**PF3D7_1454200 (Uncharacterized protein) in Plasmodium falciparum**

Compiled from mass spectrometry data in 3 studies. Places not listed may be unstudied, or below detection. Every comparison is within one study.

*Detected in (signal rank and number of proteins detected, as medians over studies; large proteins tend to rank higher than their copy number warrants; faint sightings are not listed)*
asexual blood stage (Plasmodium falciparum with Homo sapiens) — rank 1800 of 5900 (1 study)
cultured cells — rank 1800 of 3800 (2 studies, 970 to 2600)
gametocytes — rank 2000 of 4300 (1 study)